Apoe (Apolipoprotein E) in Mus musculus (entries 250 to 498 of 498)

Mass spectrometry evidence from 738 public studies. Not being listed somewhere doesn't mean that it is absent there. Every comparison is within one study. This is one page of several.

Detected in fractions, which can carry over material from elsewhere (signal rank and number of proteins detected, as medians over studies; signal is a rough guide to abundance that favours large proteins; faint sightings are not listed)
Tm1 cells, culture medium: rank 22 of 940 (1 study)
bone marrow-derived macrophages, extracellular vesicles: rank 27 of 830 (1 study)
cortical cultures, culture medium (Mus musculus with Human alphaherpesvirus 1): rank 59 of 2600 (1 study)
Melan-a cells, culture medium: rank 34 of 850 (1 study)
bone marrow-derived macrophages, phagosomes: rank 61 of 2100 (1 study)
cortical neuron neurites, neurites: rank 130 of 4500 (1 study)
brain, amyloid plaques: rank 55 of 610 (1 study)
liver, extracellular matrix: rank 130 of 2800 (1 study)
epiblast stem cells, chromatin: rank 160 of 4000 (1 study)
AML12 cells, extracellular vesicles: rank 40 of 240 (1 study)
hepatocytes, culture medium: rank 99 of 1400 (1 study)
hippocampus, plaque penumbra 1: rank 51 of 360 (1 study)
cerebral cortex, cytosol: rank 260 of 8200 (1 study)
hippocampus, cytosol: rank 280 of 7800 (1 study)
liver, cytoplasm: rank 280 of 6600 (1 study)
primary hepatocytes, insoluble fraction: rank 170 of 2200 (1 study)
Engelbreth-Holm-Swarm sarcoma, extracellular matrix: rank 150 of 1600 (1 study)
adipocytes, extracellular vesicles: rank 160 of 1800 (1 study)
bone marrow-derived macrophages, culture medium: rank 130 of 1200 (1 study)
blood serum, glycoprotein enrichment: rank 96 of 600 (1 study)
primary neurons, culture medium: rank 87 of 450 (2 studies, 52 to 120)
hippocampus, plaque penumbra 2: rank 90 of 440 (1 study)
bronchoalveolar lavage fluid, extracellular vesicles: rank 79 of 330 (1 study)
dermal fibroblasts, culture medium: rank 150 of 1100 (2 studies, 120 to 170)
heart left ventricle, soluble fraction: rank 270 of 3800 (1 study)
Melan-A cells, extracellular vesicles: rank 150 of 830 (1 study)
gonadal white adipocytes, culture medium: rank 420 of 6900 (1 study)
cortical neuron soma, soma: rank 400 of 5800 (1 study)
liver, mitochondria: rank 260 of 2300 (4 studies, 160 to 380)
cerebellar neurons, axons: rank 190 of 1100 (1 study)
pluripotent stem cells, chromatin: rank 420 of 5600 (1 study)
cerebral cortex, synaptic fraction: rank 230 of 1700 (1 study)
brain, extracellular vesicles: rank 260 of 2100 (3 studies, 200 to 410)
liver, membranes: rank 340 of 3500 (1 study)
hippocampus, soluble fraction: rank 230 of 1500 (1 study)
brown adipose tissue, mitochondria: rank 470 of 4300 (1 study)
spinal cord, insoluble fraction: rank 480 of 3800 (1 study)
liver, nuclear extract: rank 620 of 6500 (1 study)
lung, integral membranes: rank 380 of 2200 (1 study)
hippocampus, P2 membrane fraction: rank 430 of 2900 (1 study)
forebrain, integral membranes: rank 360 of 1900 (1 study)
dental epithelium, nucleus: rank 380 of 2000 (1 study)
hippocampus, autophagic vesicles: rank 380 of 1800 (1 study)
heart, membranes: rank 560 of 3800 (2 studies, 560 to 570)
heart, integral membranes: rank 300 of 1100 (1 study)
bone marrow neutrophils, neutrophil extracellular traps (Mus musculus with SFTS virus): rank 640 of 4200 (1 study)
kidney, nuclear extract: rank 850 of 7200 (1 study)
hippocampus, synaptosomes: rank 640 of 3900 (6 studies, 170 to 960)
lung, soluble fraction: rank 450 of 1900 (1 study)
inferior colliculus, synaptosome-enriched P2 fraction: rank 770 of 4700 (1 study)
early differentiated embryonic stem cells, chromatin: rank 730 of 4200 (1 study)
frontal cortex, synaptosomes: rank 640 of 3000 (1 study)
cerebral cortex, synaptoneurosomes: rank 1100 of 8600 (1 study)
cerebral cortex, synaptosomes: rank 950 of 6400 (2 studies, 740 to 1200)
lung, extracellular vesicles: rank 720 of 3600 (1 study)
lung, insoluble fraction: rank 550 of 2000 (1 study)
brain, membranes: rank 820 of 4300 (2 studies, 620 to 1000)
cerebellum, synaptic membranes: rank 700 of 3000 (1 study)
striatum, synaptosomes: rank 1100 of 7800 (1 study)
stem cells, chromatin: rank 840 of 4300 (1 study)
tail tendon, soluble fraction: rank 650 of 2500 (1 study)
liver, nucleus: rank 740 of 2800 (1 study)
lung, nuclear extract: rank 1300 of 7400 (1 study)
brain endothelial cells, extracellular vesicles: rank 1100 of 4900 (1 study)
embryonic stem cells, nucleus: rank 1000 of 4200 (1 study)
heart, mitochondria: rank 880 of 3000 (1 study)
brain microvessels, microvascular fragments: rank 1500 of 9100 (1 study)
retina, membranes: rank 1100 of 4200 (1 study)

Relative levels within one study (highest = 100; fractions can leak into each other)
liver 100, brain 48, kidney 39
lung 100, kidney 10, spleen 2, thymus 1
cultured microglia 100, BV-2 cells 32, microglia 10
liver 100, brain 44, kidney 30
subcutaneous white adipose tissue 100, liver 90, gonadal adipose tissue 84, brain 79, down to small intestine 6
dorsal root ganglion 100, dorsal spinal cord 84, sciatic nerve 53, paw skin 46

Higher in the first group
high-fat diet vs normal chow diet — aorta arch of adult male Ldlr-/- mice — 4.2× (n=5)
angiotensin II infusion vs saline — aorta segments of adult male Ldlr-/- mice — 1.8× (n=48)
high-fat diet vs regular chow diet, 3 months — aorta of Ldlr-deficient mice — 4.1× (n=4)
high-fat diet vs regular chow diet, 6 months — aorta of Ldlr-deficient mice — 4.1× (n=4)
blastocyst vs full-grown oocyte — blastocysts from C57BL/6J female x PWK/PhJ male mice, cultured in vitro from 8-cell embryos vs full-grown oocytes of C57BL/6J female mice — 2.3× (n=2)
mTOR inhibitor (5 days) vs normal E4.5 — single pre-implantation mouse embryos — 2× (n=4)
high-fat diet vs chow diet, both without exercise — blood plasma of male C57BL/6J mice — 2.4× (n=11)
Candida albicans infection vs naive, in wild-type mice — blood plasma of C57BL/6J wild-type mice — 3× (n=6)
Candida albicans infection vs naive, in TCRα-deficient mice — blood plasma of TCRα-deficient mice — 2× (n=6)
yeast infection (72 h) vs naive, in wild-type mice — blood plasma of 8-week-old C57BL/6J wild-type mice — 3× (n=6)
yeast infection (72 h) vs naive, in TCRα-knockout mice — blood plasma of 8-week-old TCRα-knockout mice — 2× (n=6)
17-alpha-estradiol vs control — blood plasma of UM-HET3 mice — 1.5× (n=27)
LPS plus dexamethasone vs LPS alone (24 h) — bone marrow-derived macrophages differentiated in vitro with M-CSF from C57BL/6J mice — 2× (n=4)
amyloid plaques of APPPS1-21 mice vs regions of non-transgenic littermates — laser-microdissected brain tissue regions of mice — 270× (n=6)
tissue adjacent to plaques in APPPS1-21 mice vs regions of non-transgenic littermates — laser-microdissected brain tissue regions of mice — 12× (n=6)
Fa2h knockout vs wild type, at 13 months of age — myelin purified from brains of mice — 1.8× (n=3)
high-fat diet vs normal chow diet — interscapular brown adipose tissue of mice — 2.7× (n=4)
APPPS1 transgenic vs non-transgenic — cerebrospinal fluid of old mice — 1.7× (n=8)
A30P alpha-synuclein transgenic vs wild type, at 18 months of age — cerebrospinal fluid of mice — 4.1× (n=6)
18 months vs 3 months of age, A30P transgenic — cerebrospinal fluid of mice — 4.4× (n=6)
5xFAD (isotype IgG) vs wild type (PBS) — cerebrospinal fluid of adult female mice — 3.6× (n=5)
DSS-induced colitis vs healthy control — colon of adult C57BL/6 mice — 2.2× (n=2)
lysolecithin lesion at 7 dpi vs no injection — corpus callosum of mice — 3.1× (n=4)
lysolecithin lesion at 14 dpi vs no injection — corpus callosum of mice — 2.6× (n=5)
5xFAD transgenic vs wild type, at 8 months of age — cortex of mice — 2× (n=6)
treated vs untreated — distal colon of mice — 3.1× (n=8)
CHIR99021 only (PD0325901 withdrawn) for 1 day vs 2iL — mouse E14Tg2a embryonic stem cells — 2× (n=3)
CHIR99021 only (PD0325901 withdrawn) for 3 days vs 2iL — mouse E14Tg2a embryonic stem cells — 3× (n=3)
mTOR inhibitor (48 h) vs untreated — mouse E14 embryonic stem cells — 2.1× (n=3)
6-AN/Cys@ZIF-8 (24 h) vs untreated — mouse Hepa1-6 hepatoma cells — 1.6× (n=4)
5XFAD vs wild-type at 5 months of age — hippocampus of 5-month-old mice — 3.4× (n=3)
5xFAD vs wild type — hippocampus of mice — 2.7× (n=6)
5xFAD vs wild type, both placebo-treated — P2 crude membrane fraction of hippocampus from mice — 2.2× (n=7)
Tg-SwDI vs wild type, both placebo treated — hippocampus of female mice — 2.2× (n=4)
unilateral ureteral obstruction vs sham operation — kidney of adult mice — 6.1× (n=5)
high-fat diet vs standard diet, in wild-type mice — kidney of adult mice — 2.7× (n=4)
liver-specific Uox knockout vs control — kidney of mice with hepatocyte-specific Uox deletion and control mice — 1.9× (n=6)
K6W-Ub transgenic vs wild type, at postnatal day 1 — whole lenses of postnatal day 1 C57BL/6J mice — 1.3× (n=3)
AML1-ETO-driven vs MLL-AF9-driven leukemia — leukemia stem cell-enriched GFP+Kit+ bone marrow cells from mice transplanted with LSK cells transduced with an oncogene — 4.7× (n=4)
Slc6a6 (TauT) knockout vs wild type — Lin-negative leukemia stem cells sorted from spleens of leukemic mice — 1.9× (n=5)
DEN-induced tumor vs saline-treated liver — mitochondria isolated from liver of adult C3H/HeJ mice — 1.5× (n=8)
DEN-induced tumor vs nontumor tissue of DEN-treated mice — mitochondria isolated from liver of adult C3H/HeJ mice — 1.5× (n=9)
MYC-driven hepatocellular carcinoma (MYC on) vs normal liver (MYC off) — liver of LAP-tTA/tetO-MYC mice — 5.8× (n=9)
LDLR knockout vs wild type, no lipid nanoparticles — liver of mice — 2.3× (n=3)
high-fat diet vs chow diet, both vehicle-treated — ultrapure mitochondria isolated from liver of adult male C57BL/6N mice on a high-fat diet vs ultrapure mitochondria isolated from liver of adult male C57BL/6N mice on a chow diet — 2.3× (n=3)
hepatocyte Tsc1 knockout with RagA GTP vs wild type — livers of adult female mice after 24 h fasting — 2× (n=4)
advanced NASH (fibrotic) vs normal — liver of mice — 1.6× (n=8)
high-fat diet vs regular chow diet, 3 months — liver of Ldlr-deficient mice — 2× (n=6)
high-fat diet vs regular chow diet, 6 months — liver of Ldlr-deficient mice — 2.7× (n=6)
hepatocyte-specific Atg7 knockout vs control — cytoplasmic fraction of livers from 3-month-old C57BL/6 mice — 1.8×
fast food-mimicking diet vs low-fat diet, both at 22 °C for 24 weeks — liver of adult male mice — 2.5× (n=6)
high-fat diet vs normal chow diet — liver of mice — 1.7× (n=8)
bleomycin vs saline, in Vcan heterozygous mice — lung tissue of mice — 2.5× (n=3)
bleomycin (21 days) vs PBS, in wild type — lung of adult C57BL/6J mice — 1.5× (n=3)
IL-4 vs untreated — cultured primary mouse mast cells — 2.4× (n=4)
IgE and IL-4 vs untreated — cultured primary mouse mast cells — 1.8× (n=4)
tirapazamine-resistant subline (kept in 5 µM tirapazamine) vs parental line — mouse MH22a hepatoma cells — 2.2× (n=3)
APP NL-G-F knock-in vs wild type, 6 months old — CD11b-positive microglia isolated from cerebrum of mice — 2.9× (n=3)
APP NL-G-F knock-in vs wild type, 12 months old — CD11b-positive microglia isolated from cerebrum of mice — 14× (n=3)
Cln3Δex7/8 homozygous vs control, at 12 months of age — acutely isolated (CD11b MACS) microglia from mice — 2.5× (n=4)
P0 vs E17 — neocortex lysate of CD-1 mice — 1.9× (n=3)
Ap2m1 knockout (tamoxifen) vs wild type (ethanol) — cultured neural progenitor cells from embryonic mouse telencephalon (Ap2m1 lox/lox CAG-Cre-ER) at day in vitro 3 — quantified only in AP-2 KO (n=3)
Mettl9 knockout vs wild type — neural stem cells differentiated in culture from mouse E14 embryonic stem cells — 2.6× (n=3)
postnatal day 10 vs day 5 — oocytes isolated from mouse ovaries — 3.2× (n=6)
postnatal day 15 vs day 10 — oocytes isolated from mouse ovaries — 3× (n=6)
cerulein-induced acute pancreatitis vs sham — pancreas of mice — 2.7× (n=6)
beta-cell Vps41 knockout vs floxed control — pancreatic islets of female mice — 5× (n=3)
treated vs untreated — proximal colon of mice — 3.1× (n=8)
AdipoR1 knockout vs wild type — neural retina of mice — 3.3× (n=6)
Rho P23H/WT retinitis pigmentosa model vs wild type — retinas of adult C57BL/6J mice — 1.6× (n=8)
rd10 retinal degeneration vs wild type, both dark-reared — retina of dark-reared C57BL/6J mice at about postnatal day 37 — 1.7× (n=4)
rd10 retinal degeneration vs wild type — retinas of young adult C57BL/6J mice raised in the dark until P28 then in cyclic light — 2.4× (n=6)
Pkp2 conditional knockout vs control — right ventricle of mice — 2.1× (n=5)
old (20 months) vs young (3 months) — right ventricle of male C57BL/6J mice — 1.8× (n=5)
spared nerve injury vs sham surgery, 7 days after — sciatic nerve of 4-week-old female mice — 2.8× (n=6)
spared nerve injury vs sham surgery, 14 days after — sciatic nerve of 4-week-old female mice — 3.6× (n=5)
spared nerve injury vs sham surgery, 14 days after — sciatic nerve of 4-week-old male mice — 5.3× (n=6)
low-pain neuromas vs uninjured intact nerves — sciatic nerve tissue of adult mice — 1.4× (n=6)
high-pain neuromas vs uninjured intact nerves — sciatic nerve tissue of adult mice — 1.4× (n=6)
C26 cancer cachexia vs saline-injected control — myofibrillar fraction of gastrocnemius muscle of male CD2F1 mice — 3.5× (n=6)
CAG-TFAM overexpression vs control — skeletal muscle of C57BL/6N mice — 3× (n=4)
skin incision vs sham — skin of mice — 3.2× (n=3)
spinal cord injury (7 days) vs sham — spinal cord of mice — 5.6× (n=3)
glutamatergic neuron-specific Fbxo7 knockout vs wild type — synaptic membrane fraction from striatum of mice — 2.2× (n=3)
smooth muscle-specific LRP1 knockout vs wild type — superior mesenteric artery of 14-week-old mice — 5× (n=4)
corneal abrasion (18 h) vs basal, in Pax6+/+ mice — tears of adult female mice — quantified only in Female WT abraded (n=5)
human aromatase overexpression (AROM+) vs wild type — testis of 11-month-old male mice — 6.3× (n=3)
NHWD870 (4 mg/kg, 3 weeks) vs untreated — testis of six-week-old male C57 mice — 1.3× (n=3)
proximal tubule megalin deletion vs Cre-negative control, before cardiac arrest and CPR — 24 h urine collections from adult LRP2(fl/fl);apoE-Cre mice — 16× (n=2)
old (20 months) vs young (3 months) — ventricular septum of male C57BL/6J mice — 1.7× (n=5)

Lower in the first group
trametinib plus nintedanib (3 days) vs untreated — secreted proteins in concentrated culture supernatant of mouse 9091 pancreatic cancer cells — 1.8× (n=3)
day 17 vs day 15 — amniotic fluid of mouse fetuses — 5.4× (n=3)
day 17 vs day 11 — amniotic fluid of mouse fetuses — 4.3× (n=3)
LPS + IL-4 stimulation vs naive — primary B cells from mouse lymph nodes, activated in culture — quantified only in naive (n=3)
TLR9 ligand added vs none, in wild-type B cells stimulated with anti-IgM and anti-CD40 — splenic CD23+ B cells from mice, purified and stimulated in vitro — 1.4× (n=4)
anti-IgM (40 h) vs naive — B cells purified from lymph nodes of adult C57BL/6 mice — quantified only in naive (n=3)
anti-IgM + anti-CD40 (40 h) vs naive — B cells purified from lymph nodes of adult C57BL/6 mice — quantified only in naive (n=3)
anti-IgM + anti-CD40 + IL-4 (40 h) vs naive — B cells purified from lymph nodes of adult C57BL/6 mice — quantified only in naive (n=3)
anti-IgM + IL-4 (40 h) vs naive — B cells purified from lymph nodes of adult C57BL/6 mice — quantified only in naive (n=3)
FOXO inhibitor vs none, both with L-carnitine under mTOR inhibitor for 5 days — single pre-implantation mouse embryos — 2.3× (n=5)
endurance exercise vs no exercise, both on a high-fat diet — blood plasma of male C57BL/6J mice — 1.9× (n=11)
high-intensity interval training vs no exercise, both on a high-fat diet — blood plasma of male C57BL/6J mice — 2× (n=8)
12 days after Trypanosoma brucei brucei infection vs before infection, in haptoglobin-knockout mice — blood plasma of haptoglobin-knockout mice — 1.7× (n=3)
cold (5 °C) vs thermoneutral (30 °C), 3 weeks — small-protein-enriched blood plasma of male C57BL/6J mice — 1.7× (n=8)
GATA-2 -77 enhancer mutant vs wild type — FACS-sorted blood progenitor cells from mice — 1.8× (n=3)
malaria-associated ARDS at 9 days post-infection vs uninfected control — DTT/ACN-treated serum of adult male DBA/2 mice — 1.9× (n=4)
H. pylori gavage (4 weeks) vs water gavage — serum of mice — 2.3× (n=6)
MHV-A59 infection (16 h) vs mock — GM-CSF-induced bone marrow-derived dendritic cells from mice — 2.8× (n=3)
MHV-A59 infection (24 h) vs mock — GM-CSF-induced bone marrow-derived dendritic cells from mice — 3.6× (n=3)
LPS (24 h) vs untreated, wild type — bone marrow-derived macrophages from mice — 2.2× (n=3)
LPS vs untreated — bone marrow-derived macrophages of C57BL/6 mice differentiated in culture with CSF1 — 3.3× (n=3)
LPS (10 ng/ml, 24 h) vs untreated — bone marrow-derived macrophages differentiated in vitro with M-CSF from C57BL/6J mice — 1.9× (n=4)
1 µM angiotensin II vs control — small extracellular vesicles from mouse brain endothelial cells — 1.8× (n=3)
JQ1 vs no inhibitor, both with poly I:C — extracellular vesicles from bronchoalveolar lavage fluid of C57BL/6J mice — 15× (n=6)
ZL0454 vs no inhibitor, both with poly I:C — extracellular vesicles from bronchoalveolar lavage fluid of C57BL/6J mice — 39× (n=6)
cold (6 °C) for 3 days vs thermoneutrality (30 °C) — crude mitochondrial fraction from brown adipose tissue of adult mice — quantified only in thermoneutral (n=3)
cold (6 °C) for 7 days vs thermoneutrality (30 °C) — crude mitochondrial fraction from brown adipose tissue of adult mice — quantified only in thermoneutral (n=3)
T-cadherin siRNA vs control siRNA — C2C12 mouse myotubes — 1.5× (n=4)
CD3/CD28 stimulation for 48 h vs not stimulated, Foxk1 knockout — CD8+ T cells from wild-type mice — quantified only in KO unstimulated (n=4)
neonatal vs normal-hearing adult — cochleae of male BALB/c mice vs cochleae of adult male BALB/c mice — 2.1× (n=3)
DSS colitis day 80 vs healthy — decellularized extracellular matrix of colon from mice — 2.5× (n=5)
CRM12 C. rodentium-attached cells (6 dpi) vs uninfected — EpCAM+ colonic epithelial cells sorted from distal colon of C57BL/6 mice — 1.5× (n=3)
epiblast-like cells (48 h differentiation) vs naive embryonic stem cells, both wild type — epiblast-like cells differentiated for 48 h from mouse J1 embryonic stem cells vs naive mouse J1 embryonic stem cells cultured in 2i/LIF — 2.2× (n=3)
8 weeks high-fat diet vs 8 weeks regular chow — epididymal visceral white adipose tissue of mice — 3.5× (n=5)
4 weeks high-fat diet then 4 weeks chow vs 8 weeks regular chow — epididymal visceral white adipose tissue of mice — 2.1× (n=5)
48 h vs 0 h — mouse embryonic stem cell-derived gastruloids — 3.4× (n=3)
72 h vs 0 h — mouse embryonic stem cell-derived gastruloids — 2.3× (n=3)
96 h vs 0 h — mouse embryonic stem cell-derived gastruloids — 2.1× (n=3)
120 h vs 0 h — mouse embryonic stem cell-derived gastruloids — 2.7× (n=3)
medium from Atg7 knockout adipocytes vs medium from wild type adipocytes, both on high-fat diet — medium conditioned for 24 h by gonadal white adipose tissue adipocytes from high-fat-diet-fed mice — 3.2× (n=4)
Ssbp1 knockout vs control — ultrapure mitochondria isolated from hearts of 17-week-old mice — 1.7× (n=5)
cardiac-specific Cox10 knockout vs wild type — heart of young mice — 1.7× (n=5)
TGFB1 vs untreated, in wild-type hepatocytes — conditioned medium (secretome) of cultured wild-type mouse hepatocytes — 2.9× (n=4)
LPS (24 h) vs untreated — immortalized mouse macrophages (wild type) — 2.2× (n=3)
LPS (24 h) vs untreated, in MARCKS knockout cells — immortalized mouse macrophages with CRISPR MARCKS knockout — 3.3× (n=3)
4 weeks vs 1 week of age — kidney of C57BL/6J mice — 1.7× (n=10)
Apc/Smad4 intestinal cancer cachexia vs wild-type littermates, females — liver of C57BL/6N-background mice — 1.7× (n=2)
IMT vs vehicle, both on a high-fat diet — ultrapure mitochondria isolated from liver of adult male C57BL/6N mice on a high-fat diet — 1.8× (n=3)
Adh5 knockout vs wild type, both bleomycin-treated — lung of adult C57BL/6J mice — 1.4× (n=3)
Neisseria OMVs (50 µg/mL, 24 h) vs PBS — mouse macrophages in culture — 2.7× (n=3)
IgE and IL-33 vs untreated — cultured primary mouse mast cells — quantified only in untreated (n=4)
IgE, IL-4 and IL-33 vs untreated — cultured primary mouse mast cells — quantified only in untreated (n=4)
Ndufs4 knockout vs non-targeting control — allograft tumors of mouse melanoma cells grown in C57BL/6 mice — 2.4× (n=4)
Tmed6 knockdown vs control — mouse MIN6 pancreatic beta-cells — 4.3× (n=4)
E15.5 vs E14 — neocortex lysate of CD-1 mice — 1.7× (n=3)
BB94 vs DMSO — conditioned medium of cultured pancreatic cancer cells derived from KPCP mouse tumors — 1.7× (n=3)
24 h 2D culture of primary hepatocytes vs whole liver — primary hepatocytes isolated from liver of adult male C57BL/6NTac mice and 2D-cultured vs liver of adult male C57BL/6NTac mice — 1.5× (n=8)
high-fat diet in low responders vs control diet — subcutaneous white adipose tissue of adult male C57BL/6 mice — 2× (n=5)
5% protein vs 20% protein diet, both high-carbohydrate, wild type — white adipose tissue of mice — 1.7× (n=4)

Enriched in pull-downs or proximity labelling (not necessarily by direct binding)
anti-Z-AAT immunoprecipitation in PiZ mice vs in wild-type mice — anti-human alpha-1 antitrypsin immunoprecipitates from livers of male C57BL/6J mice — 20× (n=4)

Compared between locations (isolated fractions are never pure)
CD11b-high vs CD11b-low precursors, both from control mice — Mus musculus bone marrow monocytes — 12× higher (n=4)
amyloid plaques vs adjacent tissue, in APPPS1-21 mice — laser-microdissected brain tissue regions of mice — 22× higher (n=6)
isolated brain endothelial cells vs full brain tissue — Mus musculus — 1.7× lower (n=4)
GFP-positive interneurons vs GFP-negative cells, both from sham mice — Mus musculus — 3× lower (n=6)
GFP-positive interneurons vs GFP-negative cells, both sham — Mus musculus — 4.1× lower (n=6)
hippocampus vs cerebral cortex — Mus musculus — 1.6× higher (n=16)
kidney vs brain — Mus musculus — 1.5× lower (n=2)
kidney vs liver, ZT7 — Mus musculus nuclear extract — 2.2× lower (n=3)
kidney vs liver, ZT10 — Mus musculus nuclear extract — 3.8× lower (n=3)
lobule layer 8 vs lobule layer 1 — hepatocytes sorted by CD73 and E-cadherin from mouse liver — 1.6× lower (n=5)
liver vs kidney — Mus musculus — 1.6× higher (n=4)
liver vs brain — Mus musculus — 2.1× higher (n=2)
pericentric heterochromatin vs whole nuclei, liver — Mus musculus liver — 25× lower (n=3)
liver vs brain — Mus musculus — 2.2× higher (n=2)
lung vs kidney — Mus musculus — 8.1× higher (n=3)
lung vs liver — Mus musculus membranes — 2.5× lower (n=3)
lung vs liver, ZT10 — Mus musculus nuclear extract — 3.6× lower (n=3)
sorted mast cells vs total peritoneal exudate cells — Mus musculus — 5.8× lower (n=6)
preCFU-E vs preMegE, both wild type — Mus musculus — 1.6× lower (n=3)
right atrium vs right ventricle — heart tissue of mice — 1.8× higher (n=3)
tendon vs central muscle — soleus muscle of mice, dissected into parts — 6.8× higher (n=4)
tendon vs muscle-tendon junction — soleus muscle of mice, dissected into parts — 6.3× higher (n=4)

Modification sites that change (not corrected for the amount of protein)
S139 phosphorylation (P08226): pilocarpine-induced status epilepticus vs mock treatment, both 24 h after, diazepam given to both — hippocampus of adult male C57BL/6N mice — 1.5× lower (n=4)
T304 O-GalNAc glycosylation (P08226): Galnt3 knockout vs wild type — submandibular gland of six-month-old female mice — 1.4× lower (n=2)
T304 O-GalNAc glycosylation (P08226): Galnt3 knockout vs wild type — submandibular gland of six-month-old male mice — 2.3× lower (n=2)